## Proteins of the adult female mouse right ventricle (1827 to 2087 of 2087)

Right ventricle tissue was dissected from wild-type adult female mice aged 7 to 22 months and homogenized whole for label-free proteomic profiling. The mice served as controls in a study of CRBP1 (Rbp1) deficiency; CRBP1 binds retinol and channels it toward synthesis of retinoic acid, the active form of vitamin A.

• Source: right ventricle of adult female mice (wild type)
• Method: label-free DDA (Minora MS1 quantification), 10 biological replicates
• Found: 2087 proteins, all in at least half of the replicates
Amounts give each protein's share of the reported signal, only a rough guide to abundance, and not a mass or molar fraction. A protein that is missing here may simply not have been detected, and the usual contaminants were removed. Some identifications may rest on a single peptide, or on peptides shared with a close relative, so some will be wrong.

| rank | gene | accession | name | share (ppm) | seen in |
| --- | --- | --- | --- | --- | --- |
| 1827 | Gp1bb | B2RR03 | Glycoprotein Ib, beta polypeptide | 1.5 | 10/10 |
| 1828 | H2-K1 | P01901 | H-2 class I histocompatibility antigen, K-B alpha chain | 1.4 | 10/10 |
| 1829 | Tmed5 | Q9CXE7 | Transmembrane emp24 domain-containing protein 5 | 1.4 | 10/10 |
| 1830 | Cyb5b | Q9CQX2 | Cytochrome b5 type B | 1.4 | 10/10 |
| 1831 | Mrpl45 | Q9D0Q7 | Large ribosomal subunit protein mL45 | 1.4 | 10/10 |
| 1832 | Ostc | Q78XF5 | Oligosaccharyltransferase complex subunit OSTC | 1.4 | 10/10 |
| 1833 | Apex1 | P28352 | DNA repair nuclease/redox regulator APEX1 | 1.4 | 10/10 |
| 1834 | Eif2a | Q8BJW6 | Eukaryotic translation initiation factor 2A | 1.4 | 10/10 |
| 1835 | Poln | A0A0R4J0E3 | DNA polymerase nu | 1.4 | 10/10 |
| 1836 | Mrpl4 | Q9DCU6 | Large ribosomal subunit protein uL4m | 1.4 | 10/10 |
| 1837 | Rpl21 | O09167 | Large ribosomal subunit protein eL21 | 1.4 | 10/10 |
| 1838 | Acot7 | E9PYH2 | Cytosolic acyl coenzyme A thioester hydrolase | 1.4 | 10/10 |
| 1839 | Hspa12b | Q9CZJ2 | Heat shock 70 kDa protein 12B | 1.4 | 10/10 |
| 1840 | Hnrnph3 | D3Z3N4 | Heterogeneous nuclear ribonucleoprotein H3 | 1.3 | 10/10 |
| 1841 | Urod | P70697 | Uroporphyrinogen decarboxylase | 1.3 | 10/10 |
| 1842 | G3bp1 | P97855 | Ras GTPase-activating protein-binding protein 1 | 1.3 | 10/10 |
| 1843 | Supv3l1 | Q80YD1 | ATP-dependent RNA helicase SUPV3L1, mitochondrial | 1.3 | 10/10 |
| 1844 | Spryd4 | Q91WK1 | SPRY domain-containing protein 4 | 1.3 | 10/10 |
| 1845 | Lrpap1 | P55302 | Alpha-2-macroglobulin receptor-associated protein | 1.3 | 10/10 |
| 1846 | Cd47 | Q61735 | Leukocyte surface antigen CD47 | 1.3 | 10/10 |
| 1847 | Dnm2 | F8WIV5 | Dynamin-2 | 1.3 | 10/10 |
| 1848 | Sh3kbp1 | Q8R550 | SH3 domain-containing kinase-binding protein 1 | 1.3 | 10/10 |
| 1849 | Prkaa1 | Q5EG47 | 5'-AMP-activated protein kinase catalytic subunit alpha-1 | 1.3 | 10/10 |
| 1850 | Cnn2 | Q08093 | Calponin-2 | 1.3 | 10/10 |
| 1851 | Ndufaf1 | A0A0R4J081 | Complex I intermediate-associated protein 30, mitochondrial | 1.3 | 10/10 |
| 1852 | Emilin1 | Q99K41 | EMILIN-1 | 1.3 | 10/10 |
| 1853 | Ckap4 | Q8BMK4 | Cytoskeleton-associated protein 4 | 1.3 | 10/10 |
| 1854 | Armc1 | Q9D7A8 | Armadillo repeat-containing protein 1 | 1.3 | 10/10 |
| 1855 | Pon3 | Q62087 | Serum paraoxonase/lactonase 3 | 1.2 | 10/10 |
| 1856 | Rab35 | Q6PHN9 | Ras-related protein Rab-35 | 1.2 | 10/10 |
| 1857 | Rnf114 | Q9ET26 | E3 ubiquitin-protein ligase RNF114 | 1.2 | 10/10 |
| 1858 | Hyou1 | Q9JKR6 | Hypoxia up-regulated protein 1 | 1.2 | 10/10 |
| 1859 | Cdh5 | P55284 | Cadherin-5 | 1.2 | 10/10 |
| 1860 | Ddost | O54734 | Dolichyl-diphosphooligosaccharide--protein glycosyltransferase 48 kDa subunit | 1.2 | 10/10 |
| 1861 | Thop1 | A0A0R4IZY0 | Thimet oligopeptidase | 1.2 | 10/10 |
| 1862 | Ndrg1 | Q62433 | Protein NDRG1 | 1.2 | 10/10 |
| 1863 | H2ax | P27661 | Histone H2AX | 1.2 | 10/10 |
| 1864 | Prune1 | Q8BIW1 | Exopolyphosphatase PRUNE1 | 1.2 | 10/10 |
| 1865 | Igkv4-58 | A0A075B5M3 | Immunoglobulin kappa variable 4-58 | 1.2 | 10/10 |
| 1866 | Triap1 | Q9D8Z2 | TP53-regulated inhibitor of apoptosis 1 | 1.2 | 10/10 |
| 1867 | Eif3b | Q8JZQ9 | Eukaryotic translation initiation factor 3 subunit B | 1.2 | 10/10 |
| 1868 | Cnn3 | Q9DAW9 | Calponin-3 | 1.2 | 10/10 |
| 1869 | Smim26 | Q3V460 | Gene model 561, (NCBI) | 1.2 | 10/10 |
| 1870 | Copb2 | O55029 | Coatomer subunit beta' | 1.1 | 10/10 |
| 1871 | March1 | D3YVY0 | E3 ubiquitin-protein ligase MARCH1 | 1.1 | 10/10 |
| 1872 | Cd9 | P40240 | CD9 antigen | 1.1 | 10/10 |
| 1873 | Ap1g1 | Q8CBB7 | AP-1 complex subunit gamma-1 | 1.1 | 10/10 |
| 1874 | Ehbp1l1 | E9QP49 | EH domain-binding protein 1-like protein 1 | 1.1 | 10/10 |
| 1875 | Fadd | Q61160 | FAS-associated death domain protein | 1.1 | 10/10 |
| 1876 | Rab5a | Q9CQD1 | Ras-related protein Rab-5A | 1.1 | 10/10 |
| 1877 | Mtarc2 | Q922Q1 | Mitochondrial amidoxime reducing component 2 | 1.1 | 10/10 |
| 1878 | Rexo2 | Q9D8S4 | Oligoribonuclease, mitochondrial | 1.1 | 10/10 |
| 1879 | Rpn2 | Q9DBG6 | Dolichyl-diphosphooligosaccharide--protein glycosyltransferase subunit 2 | 1.1 | 10/10 |
| 1880 | Naalad2 | G3UWC2 | N-acetylated alpha-linked acidic dipeptidase 2, isoform CRA_a | 1.1 | 10/10 |
| 1881 | Gbp6 | A0A0G2JDV3 | Guanylate-binding protein 6 | 1.1 | 10/10 |
| 1882 | Diablo | Q9JIQ3 | Diablo IAP-binding mitochondrial protein | 1.1 | 10/10 |
| 1883 | Eif6 | O55135 | Eukaryotic translation initiation factor 6 | 1.1 | 10/10 |
| 1884 | Slc35f6 | Q8VE96 | Solute carrier family 35 member F6 | 1 | 10/10 |
| 1885 | Camk1 | Q91YS8 | Calcium/calmodulin-dependent protein kinase type 1 | 1 | 10/10 |
| 1886 | Tmem38a | Q3TMP8 | Trimeric intracellular cation channel type A | 1 | 10/10 |
| 1887 | Acot6 | Q32Q92 | Acyl-coenzyme A thioesterase 6 | 1 | 10/10 |
| 1888 | Prkca | Q4VA93 | Protein kinase C | 1 | 10/10 |
| 1889 | Trnt1 | Q8K1J6 | CCA tRNA nucleotidyltransferase 1, mitochondrial | 1 | 10/10 |
| 1890 | Clpx | Q9JHS4 | ATP-dependent clpX-like chaperone, mitochondrial | 1 | 10/10 |
| 1891 | S100a9 | P31725 | Protein S100-A9 | 1 | 10/10 |
| 1892 | Efemp1 | Q8BPB5 | EGF-containing fibulin-like extracellular matrix protein 1 | 1 | 10/10 |
| 1893 | Copb1 | Q9JIF7 | Coatomer subunit beta | 1 | 10/10 |
| 1894 | Eif4e | P63073 | Eukaryotic translation initiation factor 4E | 1 | 10/10 |
| 1895 | Mylk | B1B1A8 | Myosin light chain kinase, smooth muscle | 0.97 | 10/10 |
| 1896 | Uqcc1 | Q9CWU6 | Ubiquinol-cytochrome c reductase complex assembly factor 1 | 0.96 | 10/10 |
| 1897 | Nfe2l2 | Q60795 | Nuclear factor erythroid 2-related factor 2 | 0.96 | 10/10 |
| 1898 | Slc26a1 | G5E8U1 | Sulfate anion transporter 1 | 0.96 | 10/10 |
| 1899 | Slirp | Q9D8T7 | SRA stem-loop-interacting RNA-binding protein, mitochondrial | 0.93 | 10/10 |
| 1900 | Mrpl15 | Q9CPR5 | Large ribosomal subunit protein uL15m | 0.93 | 10/10 |
| 1901 | Fars2 | Q99M01 | Phenylalanine--tRNA ligase, mitochondrial | 0.9 | 10/10 |
| 1902 | Psmd7 | P26516 | 26S proteasome non-ATPase regulatory subunit 7 | 0.89 | 10/10 |
| 1903 | Irgm1 | Q60766 | Immunity-related GTPase family M protein 1 | 0.89 | 10/10 |
| 1904 | Iglc3 | A0A0G2JGQ8 | Ig lambda-3 chain C region | 0.88 | 10/10 |
| 1905 | Pxn | F8VQ28 | Paxillin | 0.87 | 10/10 |
| 1906 | Atpaf1 | H3BLL2 | ATP synthase mitochondrial F1 complex assembly factor 1 | 0.87 | 10/10 |
| 1907 | Mpv17 | G3UVW1 | Mpv17 transgene, kidney disease mutant, isoform CRA_b | 0.86 | 10/10 |
| 1908 | Sf3b2 | Q3UJB0 | Splicing factor 3B subunit 2 | 0.85 | 10/10 |
| 1909 | Vamp8 | A0A0R4J0R1 | Vesicle-associated membrane protein 8 | 0.85 | 10/10 |
| 1910 | Pdpk1 | Q9Z2A0 | 3-phosphoinositide-dependent protein kinase 1 | 0.83 | 10/10 |
| 1911 | Ppp2r2a | Q6P1F6 | Serine/threonine-protein phosphatase 2A 55 kDa regulatory subunit B alpha isoform | 0.83 | 10/10 |
| 1912 | Pitpna | J3QPW1 | Phosphatidylinositol transfer protein alpha isoform | 0.82 | 10/10 |
| 1913 | Slc25a42 | Q8R0Y8 | Mitochondrial coenzyme A transporter SLC25A42 | 0.81 | 10/10 |
| 1914 | Mipep | A6H611 | Mitochondrial intermediate peptidase | 0.8 | 10/10 |
| 1915 | Rasip1 | Q3U0S6 | Ras-interacting protein 1 | 0.8 | 10/10 |
| 1916 | Arl3 | Q9WUL7 | ADP-ribosylation factor-like protein 3 | 0.79 | 10/10 |
| 1917 | Tiprl | Q8BH58 | TIP41-like protein | 0.78 | 10/10 |
| 1918 | Mrpl10 | Q3TBW2 | Large ribosomal subunit protein uL10m | 0.77 | 10/10 |
| 1919 | Emc2 | Q9CRD2 | ER membrane protein complex subunit 2 | 0.77 | 10/10 |
| 1920 | Lgmn | O89017 | Legumain | 0.76 | 10/10 |
| 1921 | Ahsp | Q9CY02 | Alpha-hemoglobin-stabilizing protein | 0.75 | 10/10 |
| 1922 | Tmod4 | Q9JLH8 | Tropomodulin-4 | 0.75 | 10/10 |
| 1923 | Clint1 | Q5SUH6 | Clathrin interactor 1 | 0.75 | 10/10 |
| 1924 | Pfdn5 | Q9WU28 | Prefoldin subunit 5 | 0.74 | 10/10 |
| 1925 | S100a11 | P50543 | Protein S100-A11 | 0.74 | 10/10 |
| 1926 | Copz1 | P61924 | Coatomer subunit zeta-1 | 0.73 | 10/10 |
| 1927 | Dhrs7c | Q8CHS7 | Dehydrogenase/reductase SDR family member 7C | 0.73 | 10/10 |
| 1928 | Hsd17b11 | Q9EQ06 | Estradiol 17-beta-dehydrogenase 11 | 0.72 | 10/10 |
| 1929 | Entpd2 | O55026 | Ectonucleoside triphosphate diphosphohydrolase 2 | 0.72 | 10/10 |
| 1930 | Tor1aip1 | E9PWW2 | Torsin-1A-interacting protein 1 | 0.72 | 10/10 |
| 1931 | Tnfaip8 | D3Z312 | Tumor necrosis factor alpha-induced protein 8 | 0.71 | 10/10 |
| 1932 | Gpsm1 | Q6IR34 | G-protein-signaling modulator 1 | 0.7 | 10/10 |
| 1933 | Ptpa | P58389 | Serine/threonine-protein phosphatase 2A activator | 0.69 | 10/10 |
| 1934 | Ubxn6 | Q99PL6 | UBX domain-containing protein 6 | 0.68 | 10/10 |
| 1935 | Ap2b1 | H3BIY9 | AP complex subunit beta | 0.68 | 10/10 |
| 1936 | Lamtor3 | O88653 | Ragulator complex protein LAMTOR3 | 0.67 | 10/10 |
| 1937 | Tbc1d4 | Q8BYJ6 | TBC1 domain family member 4 | 0.66 | 10/10 |
| 1938 | Cutc | Q9D8X1 | Copper homeostasis protein cutC homolog | 0.66 | 10/10 |
| 1939 | Pyurf | Q9D1C3 | Protein preY, mitochondrial | 0.66 | 10/10 |
| 1940 | Cfd | P03953 | Complement factor D | 0.65 | 10/10 |
| 1941 | Lama3 | Q61789 | Laminin subunit alpha-3 | 0.65 | 10/10 |
| 1942 | Huwe1 | A2AFQ0 | E3 ubiquitin-protein ligase HUWE1 | 0.64 | 10/10 |
| 1943 | Txnrd1 | Q9JMH6 | Thioredoxin reductase 1, cytoplasmic | 0.64 | 10/10 |
| 1944 | Nln | Q91YP2 | Neurolysin, mitochondrial | 0.61 | 10/10 |
| 1945 | Gpcpd1 | Q8C0L9 | Glycerophosphocholine phosphodiesterase GPCPD1 | 0.61 | 9/10 |
| 1946 | Eif3i | Q9QZD9 | Eukaryotic translation initiation factor 3 subunit I | 0.6 | 10/10 |
| 1947 | Tmx3 | Q8BXZ1 | Protein disulfide-isomerase TMX3 | 0.59 | 10/10 |
| 1948 | Pars2 | A8Y5T6 | Probable proline--tRNA ligase, mitochondrial | 0.58 | 10/10 |
| 1949 | Sept8 | B1AQZ0 | Septin-8 | 0.58 | 10/10 |
| 1950 | Map3k20 | Q9ESL4 | Mitogen-activated protein kinase kinase kinase 20 | 0.58 | 10/10 |
| 1951 | Atad5 | Q4QY64 | ATPase family AAA domain-containing protein 5 | 0.57 | 10/10 |
| 1952 | Knstrn | Q9D9Z1 | Small kinetochore-associated protein | 0.56 | 10/10 |
| 1953 | Higd2a | Q9CQJ1 | HIG1 domain family member 2A | 0.55 | 10/10 |
| 1954 | Hip1 | Q8VD75 | Huntingtin-interacting protein 1 | 0.55 | 10/10 |
| 1955 | Qrsl1 | Q9CZN8 | Glutamyl-tRNA(Gln) amidotransferase subunit A, mitochondrial | 0.54 | 10/10 |
| 1956 | Ly6a | P05533 | Lymphocyte antigen 6A-2/6E-1 | 0.53 | 10/10 |
| 1957 | Mup9 | A9C496 | Major urinary protein 9 | 0.52 | 10/10 |
| 1958 | Safb | S4R1M2 | Scaffold attachment factor B1 | 0.52 | 10/10 |
| 1959 | Pafah1b2 | Q61206 | Platelet-activating factor acetylhydrolase IB subunit alpha2 | 0.51 | 10/10 |
| 1960 | Bag6 | Q9Z1R2 | Large proline-rich protein BAG6 | 0.51 | 10/10 |
| 1961 | Xpo1 | Q6P5F9 | Exportin-1 | 0.5 | 10/10 |
| 1962 | Dnajc7 | Q9QYI3 | DnaJ homolog subfamily C member 7 | 0.49 | 10/10 |
| 1963 | Akap12 | Q9WTQ5 | A-kinase anchor protein 12 | 0.49 | 10/10 |
| 1964 | Sf3b1 | G5E866 | Splicing factor 3B subunit 1 | 0.49 | 10/10 |
| 1965 | Sec11a | D3YTS1 | Signal peptidase complex catalytic subunit SEC11 | 0.46 | 10/10 |
| 1966 | Glg1 | Q61543 | Golgi apparatus protein 1 | 0.46 | 10/10 |
| 1967 | Agt | Q3UTR7 | Angiotensinogen | 0.45 | 10/10 |
| 1968 | Bzw1 | A0A087WQS2 | Basic leucine zipper and W2 domain-containing protein 1 | 0.44 | 10/10 |
| 1969 | Phka1 | A2AI87 | Phosphorylase b kinase regulatory subunit | 0.41 | 10/10 |
| 1970 | Ptgis | Q8BXC0 | Prostacyclin synthase | 0.41 | 10/10 |
| 1971 | Sar1a | Q99JZ4 | GTP-binding protein SAR1a | 0.41 | 10/10 |
| 1972 | Alpl | P09242 | Alkaline phosphatase, tissue-nonspecific isozyme | 0.4 | 10/10 |
| 1973 | Tpp2 | Q64514 | Tripeptidyl-peptidase 2 | 0.39 | 10/10 |
| 1974 | Dcun1d1 | Q9QZ73 | DCN1-like protein 1 | 0.39 | 10/10 |
| 1975 | Phldb1 | D3Z0X5 | Pleckstrin homology-like domain family B member 1 | 0.38 | 10/10 |
| 1976 | Mars2 | Q499X9 | Methionine--tRNA ligase, mitochondrial | 0.38 | 10/10 |
| 1977 | Spcs2 | A0A140LHG8 | Signal peptidase complex subunit 2 | 0.38 | 10/10 |
| 1978 | Snrnp200 | Q6P4T2 | U5 small nuclear ribonucleoprotein 200 kDa helicase | 0.38 | 10/10 |
| 1979 | Pcyox1 | Q9CQF9 | Prenylcysteine oxidase 1 | 0.38 | 10/10 |
| 1980 | Gcat | O88986 | 2-amino-3-ketobutyrate coenzyme A ligase, mitochondrial | 0.38 | 10/10 |
| 1981 | Aars1 | Q8BGQ7 | Alanine--tRNA ligase, cytoplasmic | 0.37 | 10/10 |
| 1982 | Lima1 | Q9ERG0 | LIM domain and actin-binding protein 1 | 0.37 | 10/10 |
| 1983 | Tpd52 | F8WHQ1 | Tumor protein D52 | 0.37 | 10/10 |
| 1984 | Cd86 | P42082 | T-lymphocyte activation antigen CD86 | 0.36 | 10/10 |
| 1985 | Ranbp3 | Q9CT10 | Ran-binding protein 3 | 0.36 | 10/10 |
| 1986 | Ccdc47 | Q9D024 | PAT complex subunit CCDC47 | 0.36 | 10/10 |
| 1987 | Rap1gds1 | E9Q912 | Rap1 GTPase-GDP dissociation stimulator 1 | 0.36 | 10/10 |
| 1988 | Ndufaf8 | A0A087WQY7 | NADH dehydrogenase [ubiquinone] 1 alpha subcomplex assembly factor 8 | 0.36 | 10/10 |
| 1989 | Ddx19a | Q61655 | ATP-dependent RNA helicase DDX19A | 0.35 | 10/10 |
| 1990 | Tnrc6c | B1ATC3 | Trinucleotide repeat-containing gene 6C protein | 0.35 | 10/10 |
| 1991 | Mri1 | Q9CQT1 | Methylthioribose-1-phosphate isomerase | 0.34 | 10/10 |
| 1992 | Hmbs | P22907 | Porphobilinogen deaminase | 0.33 | 10/10 |
| 1993 | Clptm1 | Q8VBZ3 | Putative lipid scramblase CLPTM1 | 0.32 | 10/10 |
| 1994 | Vps26b | Q8C0E2 | Vacuolar protein sorting-associated protein 26B | 0.32 | 10/10 |
| 1995 | Atl3 | Q91YH5 | Atlastin-3 | 0.31 | 10/10 |
| 1996 | Gsta3 | P30115 | Glutathione S-transferase A3 | 0.3 | 10/10 |
| 1997 | Numa1 | E9Q7G0 | Nuclear mitotic apparatus protein 1 | 0.3 | 10/10 |
| 1998 | Scpep1 | Q920A5 | Retinoid-inducible serine carboxypeptidase | 0.29 | 10/10 |
| 1999 | Myef2 | Q8C854 | Myelin expression factor 2 | 0.29 | 10/10 |
| 2000 | Mcts1 | Q9DB27 | Malignant T-cell-amplified sequence 1 | 0.29 | 10/10 |
| 2001 | Ube3a | O08759 | Ubiquitin-protein ligase E3A | 0.28 | 10/10 |
| 2002 | Kpna3 | O35344 | Importin subunit alpha-4 | 0.28 | 10/10 |
| 2003 | Naa10 | Q3V4D5 | N-acetyltransferase ARD1 homolog (S. cerevisiae), isoform CRA_b | 0.28 | 10/10 |
| 2004 | Tapbp | Q3TCU5 | Tapasin | 0.28 | 10/10 |
| 2005 | Ambp | Q07456 | Protein AMBP | 0.28 | 10/10 |
| 2006 | Yars2 | Q8BYL4 | Tyrosine--tRNA ligase, mitochondrial | 0.28 | 10/10 |
| 2007 | Stard10 | E9PVP0 | START domain-containing protein 10 | 0.28 | 10/10 |
| 2008 | Faf2 | Q3TDN2 | FAS-associated factor 2 | 0.27 | 10/10 |
| 2009 | Prpf19 | Q99KP6 | Pre-mRNA-processing factor 19 | 0.27 | 10/10 |
| 2010 | Ampd3 | A0A1L1SRX2 | AMP deaminase | 0.27 | 10/10 |
| 2011 | Arpc3 | Q9JM76 | Actin-related protein 2/3 complex subunit 3 | 0.25 | 10/10 |
| 2012 | Sqstm1 | Q64337 | Sequestosome-1 | 0.25 | 10/10 |
| 2013 | Iah1 | Q9DB29 | Isoamyl acetate-hydrolyzing esterase 1 homolog | 0.25 | 10/10 |
| 2014 | Ube2o | Q6ZPJ3 | (E3-independent) E2 ubiquitin-conjugating enzyme UBE2O | 0.25 | 10/10 |
| 2015 | Acy1 | A0A0R4J050 | Aminoacylase-1 | 0.23 | 10/10 |
| 2016 | Eif2b2 | Q99LD9 | Translation initiation factor eIF2B subunit beta | 0.23 | 10/10 |
| 2017 | Apmap | Q9D7N9 | Adipocyte plasma membrane-associated protein | 0.22 | 10/10 |
| 2018 | Optn | Q8K3K8 | Optineurin | 0.22 | 10/10 |
| 2019 | Nhp2 | Q9CRB2 | H/ACA ribonucleoprotein complex subunit 2 | 0.22 | 10/10 |
| 2020 | Fkbp15 | Q6P9Q6 | FK506-binding protein 15 | 0.22 | 10/10 |
| 2021 | Klkb1 | P26262 | Plasma kallikrein | 0.22 | 10/10 |
| 2022 | Camk2a | F8WIS9 | Calcium/calmodulin-dependent protein kinase type II subunit alpha | 0.22 | 10/10 |
| 2023 | Mmrn2 | A6H6E2 | Multimerin-2 | 0.21 | 10/10 |
| 2024 | Selenop | P70274 | Selenoprotein P | 0.21 | 10/10 |
| 2025 | Trim28 | Q62318 | Transcription intermediary factor 1-beta | 0.21 | 10/10 |
| 2026 | Prrc1 | Q3UPH1 | Protein PRRC1 | 0.21 | 10/10 |
| 2027 | Dab2 | A0A0R4J104 | Disabled homolog 2 | 0.2 | 10/10 |
| 2028 | Uap1l1 | Q3TW96 | UDP-N-acetylhexosamine pyrophosphorylase-like protein 1 | 0.2 | 10/10 |
| 2029 | Rars2 | Q3U186 | Probable arginine--tRNA ligase, mitochondrial | 0.19 | 10/10 |
| 2030 | Mfap4 | Q9D1H9 | Microfibril-associated glycoprotein 4 | 0.19 | 10/10 |
| 2031 | Ppm1g | Q61074 | Protein phosphatase 1G | 0.18 | 10/10 |
| 2032 | Fbxo40 | P62932 | F-box only protein 40 | 0.18 | 10/10 |
| 2033 | Ptbp1 | P17225 | Polypyrimidine tract-binding protein 1 | 0.18 | 10/10 |
| 2034 | Chmp5 | Q9D7S9 | Charged multivesicular body protein 5 | 0.18 | 9/10 |
| 2035 | Rpia | P47968 | Ribose-5-phosphate isomerase | 0.18 | 10/10 |
| 2036 | Ddo | Q922Z0 | D-aspartate oxidase | 0.18 | 10/10 |
| 2037 | Stk24 | Q99KH8 | Serine/threonine-protein kinase 24 | 0.17 | 10/10 |
| 2038 | Larp4b | Q6A0A2 | La-related protein 4B | 0.16 | 10/10 |
| 2039 | Mypn | Q5DTJ9 | Myopalladin | 0.16 | 10/10 |
| 2040 | Cd5l | Q9QWK4 | CD5 antigen-like | 0.16 | 10/10 |
| 2041 | Parl | Q5XJY4 | Presenilin-associated rhomboid-like protein, mitochondrial | 0.16 | 10/10 |
| 2042 | Snrpd1 | P62315 | Small nuclear ribonucleoprotein Sm D1 | 0.16 | 10/10 |
| 2043 | Ptpn12 | P35831 | Tyrosine-protein phosphatase non-receptor type 12 | 0.16 | 10/10 |
| 2044 | Obsl1 | F7AGE9 | Obscurin-like protein 1 | 0.16 | 10/10 |
| 2045 | Add1 | Q9QYC0 | Alpha-adducin | 0.15 | 10/10 |
| 2046 | Sec24b | Q80ZX0 | Sec24-related gene family, member B (S. cerevisiae) | 0.15 | 10/10 |
| 2047 | Nudt17 | Q9CWD3 | m7GpppN-mRNA hydrolase NUDT17 | 0.14 | 10/10 |
| 2048 | F12 | Q80YC5 | Coagulation factor XII | 0.14 | 10/10 |
| 2049 | Ccdc127 | Q3TC33 | Coiled-coil domain-containing protein 127 | 0.14 | 10/10 |
| 2050 | Spag9 | Q58A65 | C-Jun-amino-terminal kinase-interacting protein 4 | 0.14 | 10/10 |
| 2051 | Pcyt2 | Q922E4 | Ethanolamine-phosphate cytidylyltransferase | 0.13 | 10/10 |
| 2052 | Tjp1 | P39447 | Tight junction protein 1 | 0.13 | 9/10 |
| 2053 | Insr | P15208 | Insulin receptor | 0.13 | 10/10 |
| 2054 | Ndel1 | Q9ERR1 | Nuclear distribution protein nudE-like 1 | 0.12 | 10/10 |
| 2055 | Ncoa5 | Q91W39 | Nuclear receptor coactivator 5 | 0.11 | 10/10 |
| 2056 | Pls1 | Q3V0K9 | Plastin-1 | 0.11 | 10/10 |
| 2057 | Cox15 | Q8BJ03 | Heme A synthase COX15 | 0.099 | 10/10 |
| 2058 | Sars | Q8C483 | Serine--tRNA ligase, cytoplasmic | 0.098 | 10/10 |
| 2059 | Ankrd17 | Q99NH0 | Ankyrin repeat domain-containing protein 17 | 0.096 | 10/10 |
| 2060 | Smarcc2 | Q6PDG5 | SWI/SNF complex subunit SMARCC2 | 0.095 | 10/10 |
| 2061 | Eef2k | O08796 | Eukaryotic elongation factor 2 kinase | 0.093 | 10/10 |
| 2062 | Ddx19b | Q8BZY3 | DEAD (Asp-Glu-Ala-Asp) box polypeptide 19b | 0.092 | 10/10 |
| 2063 | Tmx2 | Q9D710 | Thioredoxin-related transmembrane protein 2 | 0.092 | 10/10 |
| 2064 | Abcb7 | Q61102 | Iron-sulfur clusters transporter ABCB7, mitochondrial | 0.088 | 10/10 |
| 2065 | Mrpl46 | Q9EQI8 | Large ribosomal subunit protein mL46 | 0.088 | 10/10 |
| 2066 | Npepl1 | Q6NSR8 | Probable aminopeptidase NPEPL1 | 0.087 | 10/10 |
| 2067 | Inpp5a | Q7TNC9 | Inositol polyphosphate-5-phosphatase A | 0.085 | 10/10 |
| 2068 | Rufy1 | Q8BIJ7 | RUN and FYVE domain-containing protein 1 | 0.083 | 8/10 |
| 2069 | Tgfb1i1 | Q62219 | Transforming growth factor beta-1-induced transcript 1 protein | 0.08 | 10/10 |
| 2070 | Cul5 | G3X914 | Cullin-5 | 0.08 | 10/10 |
| 2071 | Abat | P61922 | 4-aminobutyrate aminotransferase, mitochondrial | 0.074 | 10/10 |
| 2072 | Arhgef1 | E9PUF7 | Rho guanine nucleotide exchange factor 1 | 0.073 | 10/10 |
| 2073 | Aldh1l1 | Q8R0Y6 | Cytosolic 10-formyltetrahydrofolate dehydrogenase | 0.07 | 10/10 |
| 2074 | Kcmf1 | Q80UY2 | E3 ubiquitin-protein ligase KCMF1 | 0.068 | 9/10 |
| 2075 | Scamp1 | Q8K021 | Secretory carrier-associated membrane protein 1 | 0.068 | 10/10 |
| 2076 | Mcl1 | P97287 | Induced myeloid leukemia cell differentiation protein Mcl-1 homolog | 0.067 | 10/10 |
| 2077 | Ppp1r12a | Q9DBR7 | Protein phosphatase 1 regulatory subunit 12A | 0.066 | 10/10 |
| 2078 | Capn8 | A0A0R4J0K6 | Calpain 8, isoform CRA_a | 0.056 | 10/10 |
| 2079 | Rab8b | P61028 | Ras-related protein Rab-8B | 0.055 | 10/10 |
| 2080 | Lifr | P42703 | Leukemia inhibitory factor receptor | 0.055 | 10/10 |
| 2081 | Triobp | Q99KW3 | TRIO and F-actin-binding protein | 0.049 | 10/10 |
| 2082 | Actr10 | Q9QZB7 | Actin-related protein 10 | 0.04 | 10/10 |
| 2083 | Fhod3 | Q76LL6 | FH1/FH2 domain-containing protein 3 | 0.04 | 9/10 |
| 2084 | Etl4 | E9QAU4 | Enhancer trap locus 4 | 0.037 | 10/10 |
| 2085 | Sec24c | G3X972 | SEC24 related gene family, member C (S. cerevisiae), isoform CRA_a | 0.035 | 9/10 |
| 2086 | Agfg2 | Q3U2K8 | Arf-GAP domain and FG repeat-containing protein 2 | 0.035 | 10/10 |
| 2087 | Phf11 | A6H5X4 | PHD finger protein 11 | 0.032 | 9/10 |